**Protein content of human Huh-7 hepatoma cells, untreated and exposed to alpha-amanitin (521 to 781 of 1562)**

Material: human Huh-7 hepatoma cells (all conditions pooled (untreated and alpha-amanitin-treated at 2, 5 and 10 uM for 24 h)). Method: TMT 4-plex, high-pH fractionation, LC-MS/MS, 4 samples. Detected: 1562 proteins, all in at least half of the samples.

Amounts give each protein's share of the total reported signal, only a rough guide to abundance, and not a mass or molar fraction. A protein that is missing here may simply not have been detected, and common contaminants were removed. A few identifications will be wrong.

GMP synthase [glutamine-hydrolyzing] (GMPS) [P49915]: 0.052%; Microsomal triglyceride transfer protein large subunit (MTTP) [P55157]: 0.052%; 26S proteasome regulatory subunit 8 (PSMC5) [P62195]: 0.052%; Regulator of nonsense transcripts 1 (UPF1) [Q92900]: 0.052%; Sideroflexin-1 (SFXN1) [Q9H9B4]: 0.052%; 14 kDa phosphohistidine phosphatase (PHPT1) [Q9NRX4]: 0.052%; Proteasome subunit beta type-2 (PSMB2) [P49721]: 0.052%; Serine/arginine-rich splicing factor 3 (SRSF3) [P84103]: 0.051%; Importin-9 (IPO9) [Q96P70]: 0.051%; Protein lin-28 homolog B (LIN28B) [Q6ZN17]: 0.051%; Glucose-6-phosphate 1-dehydrogenase (G6PD) [P11413]: 0.051%; Tubulin--tyrosine ligase-like protein 12 (TTLL12) [Q14166]: 0.051%; Hydroxysteroid dehydrogenase-like protein 2 (HSDL2) [Q6YN16]: 0.051%; Nucleosome assembly protein 1-like 1 (NAP1L1) [P55209]: 0.051%.
SAP domain-containing ribonucleoprotein (SARNP) [P82979]: 0.05%; RNA cytosine C(5)-methyltransferase NSUN2 (NSUN2) [Q08J23]: 0.05%; SWI/SNF-related matrix-associated actin-dependent regulator of chromatin subfamily A member 1 (SMARCA1) [P28370]: 0.05%; Calumenin (CALU) [O43852]: 0.05%; Vasodilator-stimulated phosphoprotein (VASP) [P50552]: 0.05%; Calnexin (CANX) [P27824]: 0.05%; 14-3-3 protein beta/alpha (YWHAB) [P31946]: 0.05%; Serine/arginine-rich splicing factor 2 (SRSF2) [Q01130]: 0.05%; Serine/threonine-protein kinase PAK 2 (PAK2) [Q13177]: 0.049%; Rho GTPase-activating protein 1 (ARHGAP1) [Q07960]: 0.049%; Heterogeneous nuclear ribonucleoprotein U-like protein 2 (HNRNPUL2) [Q1KMD3]: 0.049%; Ribosomal protein eS27-like (RPS27L/RPS27) [Q71UM5]: 0.049%; Polyglutamine-binding protein 1 (PQBP1) [O60828]: 0.049%; Eukaryotic translation initiation factor 2 subunit 1 (EIF2S1) [P05198]: 0.048%.
Midkine (MDK) [P21741]: 0.048%; rRNA 2'-O-methyltransferase fibrillarin (FBL) [P22087]: 0.048%; Septin-2 (SEPTIN2) [Q15019]: 0.048%; DNA replication licensing factor MCM3 (MCM3) [P25205]: 0.048%; Large ribosomal subunit protein eL27 (RPL27) [P61353]: 0.048%; Electron transfer flavoprotein subunit beta (ETFB) [P38117]: 0.048%; Protein canopy homolog 2 (CNPY2) [Q9Y2B0]: 0.048%; DNA replication licensing factor MCM5 (MCM5) [P33992]: 0.048%; Aldo-keto reductase family 1 member D1 (AKR1D1) [P51857]: 0.047%; ADP-ribosylation factor 4 (ARF4) [P18085]: 0.047%; Splicing factor U2AF 35 kDa subunit (U2AF1) [Q01081]: 0.047%; Vesicle-associated membrane protein-associated protein A (VAPA) [Q9P0L0]: 0.047%; Sorcin (SRI) [P30626]: 0.047%; Alkyldihydroxyacetonephosphate synthase, peroxisomal (AGPS) [O00116]: 0.047%.
Leucine-rich repeat-containing protein 47 (LRRC47) [Q8N1G4]: 0.047%; Small ribosomal subunit protein eS25 (RPS25) [P62851]: 0.047%; Calpastatin (CAST) [P20810]: 0.046%; S-phase kinase-associated protein 1 (SKP1) [P63208]: 0.046%; Dolichyl-diphosphooligosaccharide--protein glycosyltransferase 48 kDa subunit (DDOST) [P39656]: 0.046%; Eukaryotic translation initiation factor 3 subunit G (EIF3G) [O75821]: 0.046%; SERPINE1 mRNA-binding protein 1 (SERBP1) [Q8NC51]: 0.046%; Hexokinase-2 (HK2) [P52789]: 0.046%; Voltage-gated monoatomic cation channel TMEM109 (TMEM109) [Q9BVC6]: 0.046%; Small nuclear ribonucleoprotein Sm D3 (SNRPD3) [P62318]: 0.046%; Aspartate aminotransferase, cytoplasmic (GOT1) [P17174]: 0.046%; Importin subunit alpha-1 (KPNA2) [P52292]: 0.046%; Annexin A11 (ANXA11) [P50995]: 0.045%; Cytoplasmic dynein 1 intermediate chain 2 (DYNC1I2) [Q13409]: 0.045%.
Protein DEK (DEK) [P35659]: 0.045%; Scaffold attachment factor B1 (SAFB) [Q15424]: 0.045%; Ataxin-10 (ATXN10) [Q9UBB4]: 0.045%; CD151 antigen (CD151) [P48509]: 0.045%; Core histone macro-H2A.1 (MACROH2A1) [O75367]: 0.045%; Phosphoglycerate mutase 1 (PGAM1/PGAM4) [P18669]: 0.044%; D-dopachrome decarboxylase (DDT/DDTL) [P30046]: 0.044%; 26S proteasome regulatory subunit 6A (PSMC3) [P17980]: 0.043%; Aconitate hydratase, mitochondrial (ACO2) [Q99798]: 0.043%; Splicing factor 3A subunit 1 (SF3A1) [Q15459]: 0.043%; Spermine synthase (SMS) [P52788]: 0.043%; Coatomer subunit zeta-1 (COPZ1) [P61923]: 0.043%; Early endosome antigen 1 (EEA1) [Q15075]: 0.043%; ATP synthase F(0) complex subunit g, mitochondrial (ATP5MG) [O75964]: 0.043%.
Dihydrolipoyl dehydrogenase, mitochondrial (DLD) [P09622]: 0.043%; UDP-glucose:glycoprotein glucosyltransferase 1 (UGGT1) [Q9NYU2]: 0.043%; 5'-3' exoribonuclease 2 (XRN2) [Q9H0D6]: 0.043%; Programmed cell death protein 5 (PDCD5) [O14737]: 0.043%; Apoptotic chromatin condensation inducer in the nucleus (ACIN1) [Q9UKV3]: 0.043%; Gamma-glutamyl hydrolase (GGH) [Q92820]: 0.043%; Nuclear autoantigenic sperm protein (NASP) [P49321]: 0.043%; Tubulin alpha-1C chain (TUBA1C) [Q9BQE3]: 0.043%; ATP synthase F(1) complex subunit gamma, mitochondrial (ATP5F1C) [P36542]: 0.042%; Acetyl-CoA acetyltransferase, cytosolic (ACAT2) [Q9BWD1]: 0.042%; Importin-7 (IPO7) [O95373]: 0.042%; RNA transcription, translation and transport factor protein (RTRAF) [Q9Y224]: 0.042%; Small ribosomal subunit protein eS24 (RPS24) [P62847]: 0.042%; Thioredoxin reductase 1, cytoplasmic (TXNRD1) [Q16881]: 0.042%.
Adenylate kinase 4, mitochondrial (AK4) [P27144]: 0.042%; RNA-binding protein 3 (RBM3) [P98179]: 0.041%; Acyl-coenzyme A thioesterase 1 (ACOT1/ACOT2) [Q86TX2]: 0.041%; ERO1-like protein alpha (ERO1A) [Q96HE7]: 0.041%; Phosphoserine phosphatase (PSPH) [P78330]: 0.041%; Superoxide dismutase [Cu-Zn] (SOD1) [P00441]: 0.041%; Charged multivesicular body protein 4b (CHMP4B) [Q9H444]: 0.041%; Nuclear ubiquitous casein and cyclin-dependent kinase substrate 1 (NUCKS1) [Q9H1E3]: 0.041%; Ras-related protein Rab-6A (RAB6A/RAB6B) [P20340]: 0.041%; Heat shock-related 70 kDa protein 2 (HSPA2) [P54652]: 0.041%; Large ribosomal subunit protein eL31 (RPL31) [P62899]: 0.041%; Splicing factor 1 (SF1) [Q15637]: 0.041%; Delta-1-pyrroline-5-carboxylate synthase (ALDH18A1) [P54886]: 0.041%; Phosphoribosylformylglycinamidine synthase (PFAS) [O15067]: 0.041%.
Integrin alpha-V (ITGAV) [P06756]: 0.041%; UBX domain-containing protein 1 (UBXN1) [Q04323]: 0.041%; Calpain small subunit 1 (CAPNS1) [P04632]: 0.041%; Prefoldin subunit 5 (PFDN5) [Q99471]: 0.04%; ATP-dependent RNA helicase DDX1 (DDX1) [Q92499]: 0.04%; Cathepsin Z (CTSZ) [Q9UBR2]: 0.04%; Protein enabled homolog (ENAH) [Q8N8S7]: 0.04%; 2-oxoglutarate dehydrogenase complex component E1 (OGDH) [Q02218]: 0.04%; 26S proteasome regulatory subunit 6B (PSMC4) [P43686]: 0.04%; Polyadenylate-binding protein 4 (PABPC4) [Q13310]: 0.04%; Small ribosomal subunit protein uS11 (RPS14) [P62263]: 0.039%; Lysosome-associated membrane glycoprotein 2 (LAMP2) [P13473]: 0.039%; Gamma-adducin (ADD3) [Q9UEY8]: 0.039%; Pre-mRNA-processing factor 19 (PRPF19) [Q9UMS4]: 0.039%.
Endothelial differentiation-related factor 1 (EDF1) [O60869]: 0.039%; Superoxide dismutase [Mn], mitochondrial (SOD2) [P04179]: 0.039%; Acyl-CoA-binding protein (DBI) [P07108]: 0.038%; Eukaryotic translation initiation factor 5A-1 (EIF5A/EIF5A2/EIF5AL1) [P63241]: 0.038%; Methylcrotonoyl-CoA carboxylase beta chain, mitochondrial (MCCC2) [Q9HCC0]: 0.038%; N-alpha-acetyltransferase 15, NatA auxiliary subunit (NAA15) [Q9BXJ9]: 0.038%; Large ribosomal subunit protein eL37 (RPL37) [P61927]: 0.038%; Cytochrome b-c1 complex subunit 6, mitochondrial (UQCRH) [P07919]: 0.038%; Procollagen-lysine,2-oxoglutarate 5-dioxygenase 2 (PLOD2) [O00469]: 0.038%; AH receptor-interacting protein (AIP) [O00170]: 0.038%; Rho-related GTP-binding protein RhoC (RHOC) [P08134]: 0.038%; Adipocyte plasma membrane-associated protein (APMAP) [Q9HDC9]: 0.037%; Cleavage and polyadenylation specificity factor subunit 5 (NUDT21) [O43809]: 0.037%; 3'(2'),5'-bisphosphate nucleotidase 1 (BPNT1) [O95861]: 0.037%.
DNA topoisomerase 1 (TOP1) [P11387]: 0.037%; Apolipoprotein E (APOE) [P02649]: 0.037%; Actin-related protein 2/3 complex subunit 2 (ARPC2) [O15144]: 0.037%; 26S proteasome non-ATPase regulatory subunit 5 (PSMD5) [Q16401]: 0.037%; Peroxisomal bifunctional enzyme (EHHADH) [Q08426]: 0.037%; Ubiquitin-like FUBI-ribosomal protein eS30 fusion protein (FAU) [P62861]: 0.037%; Ubiquitin-conjugating enzyme E2 L3 (UBE2L3/UBE2L5) [P68036]: 0.036%; Large ribosomal subunit protein uL24 (RPL26/RPL26L1) [P61254]: 0.036%; Heterogeneous nuclear ribonucleoprotein D-like (HNRNPDL) [O14979]: 0.036%; TATA-binding protein-associated factor 2N (TAF15) [Q92804]: 0.036%; Large ribosomal subunit protein eL32 (RPL32) [P62910]: 0.036%; Macrophage migration inhibitory factor (MIF) [P14174]: 0.036%; MICOS complex subunit MIC60 (IMMT) [Q16891]: 0.036%; Actin-related protein 2/3 complex subunit 4 (ARPC4) [P59998]: 0.036%.
Mitochondrial import inner membrane translocase subunit TIM44 (TIMM44) [O43615]: 0.036%; Very-long-chain 3-oxoacyl-CoA reductase (HSD17B12) [Q53GQ0]: 0.036%; Fatty acid CoA ligase Acsl3 (ACSL3) [O95573]: 0.035%; Myristoylated alanine-rich C-kinase substrate (MARCKS) [P29966]: 0.035%; Proteasome subunit alpha type-5 (PSMA5) [P28066]: 0.035%; Large ribosomal subunit protein uL16 (RPL10) [P27635]: 0.035%; Nuclear pore complex protein Nup93 (NUP93) [Q8N1F7]: 0.035%; Septin-11 (SEPTIN11) [Q9NVA2]: 0.035%; RNA-binding protein FXR1 (FXR1) [P51114]: 0.035%; Tetratricopeptide repeat protein 38 (TTC38) [Q5R3I4]: 0.035%; Secernin-1 (SCRN1) [Q12765]: 0.035%; Thymidylate kinase (DTYMK) [P23919]: 0.035%; Lysosome membrane protein 2 (SCARB2) [Q14108]: 0.035%; Succinate dehydrogenase [ubiquinone] flavoprotein subunit, mitochondrial (SDHA) [P31040]: 0.035%.
26S proteasome non-ATPase regulatory subunit 6 (PSMD6) [Q15008]: 0.035%; Large ribosomal subunit protein eL29 (RPL29) [P47914]: 0.034%; Platelet-activating factor acetylhydrolase IB subunit beta (PAFAH1B1) [P43034]: 0.034%; Xaa-Pro dipeptidase (PEPD) [P12955]: 0.034%; Alcohol dehydrogenase class-3 (ADH5) [P11766]: 0.034%; Ras-related protein Rab-2A (RAB2A/RAB2B) [P61019]: 0.034%; Eukaryotic translation initiation factor 5 (EIF5) [P55010]: 0.034%; Dolichyl-diphosphooligosaccharide--protein glycosyltransferase subunit 2 (RPN2) [P04844]: 0.034%; Protein kinase C and casein kinase substrate in neurons protein 2 (PACSIN2) [Q9UNF0]: 0.034%; U2 small nuclear ribonucleoprotein B'' (SNRPB2) [P08579]: 0.034%; Platelet-activating factor acetylhydrolase IB subunit alpha1 (PAFAH1B3) [Q15102]: 0.034%; Thioredoxin domain-containing protein 12 (TXNDC12) [O95881]: 0.034%; Glycogen phosphorylase, liver form (PYGL) [P06737]: 0.034%; Clathrin light chain B (CLTB) [P09497]: 0.034%.
C-C motif chemokine 20 (CCL20) [P78556]: 0.033%; Serine/arginine repetitive matrix protein 2 (SRRM2) [Q9UQ35]: 0.033%; Chromodomain-helicase-DNA-binding protein 4 (CHD4) [Q14839]: 0.033%; Fatty acid-binding protein 5 (FABP5) [Q01469]: 0.033%; GrpE protein homolog 1, mitochondrial (GRPEL1) [Q9HAV7]: 0.033%; Alpha-actinin-1 (ACTN1) [P12814]: 0.033%; ATPase family AAA domain-containing protein 3A (ATAD3A) [Q9NVI7]: 0.033%; Glia maturation factor beta (GMFB) [P60983]: 0.033%; Protein transport protein Sec61 subunit beta (SEC61B) [P60468]: 0.033%; Lactoylglutathione lyase (GLO1) [Q04760]: 0.032%; Probable rRNA-processing protein EBP2 (EBNA1BP2) [Q99848]: 0.032%; Kinesin-1 heavy chain (KIF5B) [P33176]: 0.032%; Non-selective voltage-gated ion channel VDAC3 (VDAC3) [Q9Y277]: 0.032%; Eukaryotic translation initiation factor 6 (EIF6) [P56537]: 0.032%.
Alpha-soluble NSF attachment protein (NAPA) [P54920]: 0.032%; Cytochrome b-c1 complex subunit 2, mitochondrial (UQCRC2) [P22695]: 0.032%; Ribosomal L1 domain-containing protein 1 (RSL1D1) [O76021]: 0.032%; Glutathione reductase, mitochondrial (GSR) [P00390]: 0.032%; Small ubiquitin-related modifier 2 (SUMO2) [P61956]: 0.032%; Sorbitol dehydrogenase (SORD) [Q00796]: 0.032%; Microtubule-associated protein 1B (MAP1B) [P46821]: 0.032%; Peptidyl-prolyl cis-trans isomerase FKBP1A (FKBP1A) [P62942]: 0.032%; RNA-splicing ligase RtcB homolog (RTCB) [Q9Y3I0]: 0.032%; ATP-binding cassette sub-family E member 1 (ABCE1) [P61221]: 0.032%; Interleukin enhancer-binding factor 3 (ILF3) [Q12906]: 0.032%; Cytochrome c (CYCS) [P99999]: 0.031%; Polyadenylate-binding protein-interacting protein 1 (PAIP1) [Q9H074]: 0.031%; Eukaryotic initiation factor 4A-III (EIF4A3) [P38919]: 0.031%.
Eukaryotic translation initiation factor 4 gamma 2 (EIF4G2) [P78344]: 0.031%; Nicotinamide phosphoribosyltransferase (NAMPT) [P43490]: 0.031%; High mobility group protein HMG-I/HMG-Y (HMGA1) [P17096]: 0.031%; Beta-hexosaminidase subunit alpha (HEXA) [P06865]: 0.031%; Choline-phosphate cytidylyltransferase A (PCYT1A) [P49585]: 0.031%; Squalene synthase (FDFT1) [P37268]: 0.031%; Serine--tRNA ligase, cytoplasmic (SARS1) [P49591]: 0.031%; BAG family molecular chaperone regulator 2 (BAG2) [O95816]: 0.031%; Tropomyosin 1 (Alpha), isoform CRA_m (TPM1) [H7BYY1]: 0.031%; NPC intracellular cholesterol transporter 2 (NPC2) [P61916]: 0.031%; Cell division control protein 42 homolog (CDC42) [P60953]: 0.031%; Hsp90 co-chaperone Cdc37 (CDC37) [Q16543]: 0.031%; COP9 signalosome complex subunit 1 (GPS1) [Q13098]: 0.031%; Eukaryotic translation initiation factor 3 subunit K (EIF3K) [Q9UBQ5]: 0.03%.
Parkinson disease protein 7 (PARK7) [Q99497]: 0.03%; Cytochrome c oxidase subunit 4 isoform 1, mitochondrial (COX4I1) [P13073]: 0.03%; Proteasome subunit beta type-4 (PSMB4) [P28070]: 0.03%; Ubiquitin recognition factor in ER-associated degradation protein 1 (UFD1) [Q92890]: 0.03%; Transcription factor A, mitochondrial (TFAM) [Q00059]: 0.03%; Radixin (RDX) [P35241]: 0.03%; Trafficking protein particle complex subunit 3 (TRAPPC3) [O43617]: 0.03%; Ubiquitin-conjugating enzyme E2 N (UBE2N) [P61088]: 0.03%; 3-ketoacyl-CoA thiolase, peroxisomal (ACAA1) [P09110]: 0.03%; Protein phosphatase 1 regulatory subunit 12A (PPP1R12A) [O14974]: 0.03%; Eukaryotic translation initiation factor 3 subunit D (EIF3D) [O15371]: 0.03%; Galactokinase (GALK1) [P51570]: 0.03%; Replication protein A 70 kDa DNA-binding subunit (RPA1) [P27694]: 0.03%; Large ribosomal subunit protein eL36 (RPL36) [Q9Y3U8]: 0.03%.
DnaJ homolog subfamily C member 8 (DNAJC8) [O75937]: 0.029%; Annexin A3 (ANXA3) [P12429]: 0.029%; N-acetylglucosamine-6-sulfatase (GNS) [P15586]: 0.029%; Phenylalanine--tRNA ligase alpha subunit (FARSA) [Q9Y285]: 0.029%; Small nuclear ribonucleoprotein G (SNRPG/SNRPGP15) [P62308]: 0.029%; Splicing factor 3B subunit 6 (SF3B6) [Q9Y3B4]: 0.029%; Nuclear pore complex protein Nup88 (NUP88) [Q99567]: 0.029%; Procollagen galactosyltransferase 1 (COLGALT1) [Q8NBJ5]: 0.029%; Heat shock protein 75 kDa, mitochondrial (TRAP1) [Q12931]: 0.029%; Ataxin-2-like protein (ATXN2L) [Q8WWM7]: 0.029%; 2,4-dienoyl-CoA reductase [(3E)-enoyl-CoA-producing], mitochondrial (DECR1) [Q16698]: 0.029%; Aldo-keto reductase family 1 member A1 (AKR1A1) [P14550]: 0.029%; Alpha-adducin (ADD1) [P35611]: 0.029%; TAR DNA-binding protein 43 (TARDBP) [Q13148]: 0.028%.
DNA topoisomerase 2-alpha (TOP2A) [P11388]: 0.028%; Tight junction protein 2 (TJP2) [Q9UDY2]: 0.028%; Signal recognition particle 14 kDa protein (SRP14) [P37108]: 0.028%; Serine/threonine-protein phosphatase 5 (PPP5C) [P53041]: 0.028%; Coatomer subunit epsilon (COPE) [O14579]: 0.028%; Ras-related protein Rab-8B (RAB8B) [Q92930]: 0.027%; U6 snRNA-associated Sm-like protein LSm8 (LSM8) [O95777]: 0.027%; Guanine nucleotide-binding protein G(i) subunit alpha-3 (GNAI3/GNAI2) [P08754]: 0.027%; Ubiquitin carboxyl-terminal hydrolase isozyme L3 (UCHL3) [P15374]: 0.027%; Haloacid dehalogenase-like hydrolase domain-containing 5 (HDHD5) [Q9BXW7]: 0.027%; Ubiquitin carboxyl-terminal hydrolase 14 (USP14) [P54578]: 0.027%; Annexin A1 (ANXA1) [P04083]: 0.027%; COP9 signalosome complex subunit 4 (COPS4) [Q9BT78]: 0.027%; Amino acid transporter heavy chain SLC3A2 (SLC3A2) [P08195]: 0.027%.
Spermidine synthase (SRM) [P19623]: 0.027%; Mitochondrial import receptor subunit TOM70 (TOMM70) [O94826]: 0.027%; Mitochondrial adenyl nucleotide antiporter SLC25A24 (SLC25A24) [Q6NUK1]: 0.027%; DnaJ homolog subfamily A member 1 (DNAJA1) [P31689]: 0.027%; Calmodulin-3 (CALM3/CALM2/CALM1) [P0DP25]: 0.027%; CAAX prenyl protease 1 homolog (ZMPSTE24) [O75844]: 0.027%; Tropomyosin beta chain (TPM2) [P07951]: 0.026%; E3 SUMO-protein ligase RanBP2 (RANBP2) [P49792]: 0.026%; RNA-binding protein 4 (RBM4/RBM4B) [Q9BWF3]: 0.026%.